== Mus musculus Klc1 (Kinesin light chain 1) (entries 1 to 180 of 360) ==

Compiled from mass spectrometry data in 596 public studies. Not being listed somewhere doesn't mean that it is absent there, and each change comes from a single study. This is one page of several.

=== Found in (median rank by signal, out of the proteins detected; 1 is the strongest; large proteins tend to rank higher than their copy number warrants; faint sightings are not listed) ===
B16 cells  rank 230 of 5600 (1 study)
thalamus  rank 450 of 8800 (1 study)
lung fibroblasts  rank 410 of 7100 (1 study)
liver sinusoidal endothelial cells  rank 400 of 6500 (1 study)
cortical astrocytes  rank 510 of 6500 (1 study)
spinal cord stem cell cultures  rank 450 of 4900 (1 study)
neocortex  rank 460 of 5100 (1 study)
lens fiber cells  rank 320 of 2300 (1 study)
hippocampal neurons  rank 580 of 7300 (2 studies, 570 to 600)
spinal cord neural stem cells  rank 510 of 5400 (1 study)
ventral tegmental area  rank 410 of 3200 (1 study)
cortical neurons (Mus musculus with West Nile virus)  rank 510 of 4800 (1 study)
glomeruli  rank 730 of 9700 (1 study)
primary neurons  rank 540 of 5000 (2 studies, 520 to 560)
LLC cells  rank 560 of 5500 (1 study)
skin fibroblasts  rank 560 of 5400 (1 study)
cortical neurons  rank 540 of 4900 (9 studies, middle half 500 to 550)
dorsal root ganglion  rank 720 of 7900 (3 studies, 270 to 910)
cultured hippocampal neurons  rank 570 of 4400 (1 study)
diaphragm  rank 690 of 6100 (1 study)
glomerular endothelial cells  rank 570 of 4000 (1 study)
sciatic nerve  rank 730 of 6400 (5 studies, 490 to 820)
forebrain  rank 630 of 4700 (2 studies, 470 to 780)
aortic arch  rank 380 of 1700 (1 study)
B16-F10 cells  rank 820 of 7400 (1 study)
midbrain  rank 720 of 5100 (1 study)
embryo head  rank 900 of 7400 (1 study)
pericytes  rank 760 of 5000 (1 study)
E0771 cells  rank 840 of 6000 (1 study)
lens  rank 610 of 3100 (2 studies, 460 to 750)
neuroblastoma tumor  rank 1000 of 8200 (2 studies, 810 to 1200)
podocytes  rank 830 of 5500 (2 studies, 780 to 870)
iKras PDAC cells  rank 800 of 5100 (1 study)
prefrontal cortex  rank 840 of 5600 (4 studies, 440 to 1100)
striatum  rank 810 of 5100 (9 studies, middle half 760 to 900)
ML-1 cells  rank 950 of 7000 (1 study)
Purkinje cells  rank 590 of 2600 (1 study)
cardiac endothelial cells  rank 540 of 2100 (1 study)
olfactory bulb  rank 710 of 3600 (3 studies, 580 to 780)
tenocytes  rank 930 of 6200 (1 study)
liver endothelial cells  rank 760 of 4100 (1 study)
C2C12 cells  rank 940 of 6100 (2 studies, 750 to 1100)
thoracic aorta  rank 1100 of 7900 (1 study)
cerebral cortex  rank 860 of 4800 (14 studies, middle half 740 to 1100)
cortico-hippocampal neurons  rank 780 of 3800 (1 study)
kidney glomerulus  rank 1200 of 8800 (1 study)
somites  rank 1100 of 7500 (1 study)
blood myeloid cells  rank 1000 of 6000 (1 study)
embryonic cerebral cortex  rank 1000 of 6200 (2 studies, 1000 to 1100)
posterior presomitic mesoderm  rank 1100 of 7400 (1 study)
anterior presomitic mesoderm  rank 1200 of 7500 (1 study)
MutuDC cells  rank 1100 of 6400 (1 study)
brain  rank 910 of 4400 (45 studies, middle half 650 to 1200)
bEnd.3 cells  rank 1000 of 5300 (2 studies, 670 to 1400)
mixed forebrain culture  rank 830 of 3300 (1 study)
cortical cultures  rank 980 of 4200 (1 study)
corpus callosum  rank 1100 of 5100 (2 studies)
activated splenocytes  rank 1100 of 5000 (1 study)
lymph node T cells  rank 1300 of 7000 (1 study)
frontal cortex  rank 1100 of 5400 (2 studies, 850 to 1400)
neural retina  rank 1200 of 6200 (2 studies, 1100 to 1400)
peritoneal macrophages  rank 1300 of 6800 (1 study)
hippocampus  rank 1000 of 4200 (44 studies, middle half 770 to 1300)
visceral adipose tissue  rank 1300 of 6300 (2 studies, 1200 to 1400)
gonadal white adipocytes  rank 1400 of 7600 (1 study)
NSC-34 cells  rank 1300 of 6300 (1 study)
mast cells  rank 1400 of 6600 (1 study)
muscle satellite cells  rank 900 of 2700 (1 study)
cortical cultures (Mus musculus with Human alphaherpesvirus 1)  rank 1100 of 4100 (1 study)
bone marrow-derived macrophages  rank 1300 of 5600 (10 studies, middle half 1200 to 1500)
RAW264.7 cells (Mus musculus with Streptococcus suis)  rank 930 of 2800 (1 study)
subcutaneous adipose tissue  rank 1400 of 6200 (2 studies, 1200 to 1600)
paw skin  rank 1500 of 6900 (2 studies, 1400 to 1600)
TtT/GF cells  rank 790 of 2000 (1 study)
spinal cord  rank 1000 of 3300 (5 studies, 290 to 1200)
Paneth cells (Mus musculus with Salmonella enterica)  rank 1200 of 4600 (1 study)
muscle  rank 1100 of 3500 (2 studies, 950 to 1200)
lung tumor  rank 1300 of 5000 (2 studies, 400 to 2100)
peritoneal exudate cells  rank 1200 of 4700 (1 study)
cerebellum  rank 1100 of 3600 (11 studies, middle half 810 to 1200)
Paneth cells  rank 1200 of 4600 (1 study)
circle of Willis  rank 1200 of 4000 (1 study)
retina  rank 1200 of 4500 (12 studies, middle half 1100 to 1500)
cortical projection neurons  rank 700 of 1400 (1 study)
cortex  rank 1100 of 3400 (4 studies, 810 to 2500)
neural stem cells  rank 1200 of 4000 (3 studies, 830 to 2300)
macrophages  rank 1400 of 5500 (2 studies, 1200 to 1500)
inhibitory forebrain neurons  rank 1100 of 3800 (1 study)
CLU177 cells  rank 1200 of 4100 (1 study)
head  rank 1400 of 5800 (1 study)
MIN6 cells  rank 1400 of 5600 (2 studies, 1200 to 1600)
pancreatic cancer organoids  rank 1400 of 5100 (1 study)
BV-2 cells  rank 1500 of 6000 (5 studies, 1400 to 2500)
hypothalamus  rank 1200 of 3900 (7 studies, 600 to 1900)
brainstem  rank 1400 of 5000 (2 studies, 1100 to 1600)
embryonic fibroblasts  rank 1400 of 5000 (25 studies, middle half 1000 to 1900)
preosteoclasts  rank 1500 of 5600 (1 study)
calvarial osteoblasts  rank 1400 of 4800 (1 study)
NIH-3T3 cells  rank 1400 of 4900 (7 studies, 910 to 2500)
mesangial cells  rank 1200 of 3500 (1 study)
lung  rank 1500 of 5400 (20 studies, middle half 930 to 1800)
Hepa 1-6 cells  rank 1800 of 7800 (1 study)
blood progenitor cells  rank 1900 of 8300 (1 study)
hippocampal CA pyramidal cell layer  rank 1300 of 3800 (1 study)
Pfa1 cells  rank 1300 of 4100 (1 study)
fibroblasts  rank 1700 of 6400 (2 studies, 1000 to 2400)
brain endothelial cells  rank 1400 of 4300 (5 studies, 1100 to 1800)
lung adenocarcinoma cells  rank 1600 of 5500 (1 study)
N9 microglia  rank 1700 of 6300 (1 study)
MH22a cells  rank 1700 of 6300 (1 study)
nucleus accumbens  rank 930 of 1900 (3 studies, 750 to 1100)
motor cortex  rank 980 of 2100 (1 study)
hepatoma cells  rank 2000 of 8600 (1 study)
C2C12 myotubes  rank 1300 of 3800 (3 studies, 1200 to 1900)
aortic root  rank 1100 of 2400 (1 study)
heart left ventricle  rank 1400 of 4200 (3 studies, 1100 to 1800)
cardiac outflow tract  rank 1700 of 6200 (1 study)
Neuro-2a cells  rank 1900 of 6900 (3 studies, 1200 to 2500)
NCU10K cells  rank 1300 of 3600 (1 study)
muscle stem cells  rank 1700 of 5900 (2 studies, 1100 to 2300)
intestine  rank 2000 of 7800 (2 studies, 1400 to 2600)
medial forebrain bundle  rank 870 of 1500 (1 study)
peritoneal mast cells  rank 1600 of 4700 (1 study)
lung neutrophils  rank 1400 of 4000 (2 studies, 1100 to 1700)
colon (Mus musculus with Citrobacter rodentium)  rank 1600 of 4700 (1 study)
immortalized bone marrow-derived macrophages  rank 1500 of 4400 (5 studies, 960 to 2500)
Th2 cells  rank 2000 of 7200 (2 studies, 1400 to 2500)
granulosa cells  rank 1300 of 3200 (1 study)
tail tendon  rank 1100 of 2300 (1 study)
reticulocytes  rank 1200 of 2500 (1 study)
astrocytes  rank 2000 of 6800 (2 studies, 1600 to 2400)
cortical GFP-negative cells  rank 1500 of 3900 (2 studies, 980 to 2000)
hippocampal slice culture  rank 1000 of 1800 (1 study)
dentate gyrus granule cell layer  rank 1500 of 3700 (1 study)
immortalized macrophages  rank 1700 of 4900 (1 study)
MPC3 cells  rank 1200 of 2500 (1 study)
glomerulus  rank 1600 of 4200 (5 studies, 1100 to 2200)
RAW264.7 cells  rank 1800 of 5100 (4 studies, 1500 to 2400)
large intestine  rank 2100 of 7300 (1 study)
alveolar macrophages  rank 1600 of 4000 (1 study)
flexor digitorum brevis muscle  rank 1000 of 1700 (1 study)
B cells  rank 2000 of 6000 (3 studies, 1000 to 2300)
activated B cells  rank 2300 of 7800 (2 studies, 2100 to 2400)
bone marrow inflammatory monocytes  rank 2100 of 6700 (1 study)
embryo  rank 2000 of 5700 (1 study)
natural killer cells  rank 1800 of 4600 (1 study)
medial prefrontal cortex  rank 1300 of 2400 (1 study)
epididymal white adipose tissue  rank 1900 of 5500 (4 studies, 1500 to 2800)
Hoxb8-derived macrophages  rank 1700 of 4300 (1 study)
small cell lung cancer cells  rank 2000 of 5700 (1 study)
mammary tumor cells  rank 1400 of 2700 (1 study)
thymus  rank 2300 of 7800 (3 studies, 2100 to 3500)
AML cells  rank 2000 of 5600 (1 study)
cultured microglia  rank 2300 of 7000 (1 study)
MEF cells  rank 1900 of 5100 (1 study)
synovial fluid cells  rank 1500 of 3100 (1 study)
splenic red pulp macrophages  rank 2200 of 6400 (1 study)
stomach  rank 2400 of 7700 (3 studies, 2400 to 3200)
microglia  rank 2100 of 6100 (8 studies, middle half 1800 to 2500)
Hoxb8-derived neutrophils  rank 1700 of 3900 (1 study)
IMG microglial cells  rank 2400 of 7700 (2 studies, 2000 to 2800)
right atrium  rank 2000 of 5500 (2 studies, 1700 to 2400)
Pfa1 embryonic fibroblasts  rank 1200 of 1900 (1 study)
brown adipose tissue  rank 2100 of 6000 (5 studies, 1600 to 3200)
spermatocytes  rank 2300 of 7000 (1 study)
soleus muscle  rank 1900 of 4800 (5 studies, 1200 to 3000)
testis  rank 2400 of 7200 (3 studies, 2200 to 2900)
left atrium  rank 2000 of 5300 (2 studies, 1700 to 2400)
cardiomyocytes  rank 2100 of 5800 (2 studies, 1200 to 3100)
spleen  rank 2300 of 6300 (12 studies, middle half 1800 to 2700)
forebrain excitatory neurons  rank 2000 of 4700 (1 study)
neural progenitor cells  rank 2000 of 4600 (2 studies, 760 to 3100)
CD4+ T cells  rank 2400 of 7100 (7 studies, 1100 to 4800)
Ba/F3 cells  rank 2100 of 5300 (2 studies, 1800 to 2400)
Hoxb8 progenitor cells  rank 2000 of 4800 (1 study)
skeletal muscle  rank 1800 of 3800 (7 studies, 880 to 3200)
cerebrospinal fluid  rank 1600 of 2800 (1 study)
LM3 cells  rank 2200 of 5800 (1 study)
dentate gyrus  rank 1800 of 3800 (2 studies, 1700 to 1900)
cytotoxic T cells  rank 2400 of 6600 (5 studies, 2000 to 2800)